**Tc00.1047053510311.70 (26S protease regulatory subunit, putative) in Trypanosoma cruzi**

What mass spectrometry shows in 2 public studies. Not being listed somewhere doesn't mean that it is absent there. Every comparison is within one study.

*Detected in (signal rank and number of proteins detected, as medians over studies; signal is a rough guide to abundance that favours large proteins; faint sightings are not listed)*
  amastigotes: rank 830 of 4700 (1 study)
  trypomastigotes: rank 880 of 3400 (1 study)
  epimastigotes: rank 1400 of 7500 (1 study)
  cultured cells: rank 770 of 1900 (1 study)
  cultured cells: rank 980 of 1900 (1 study)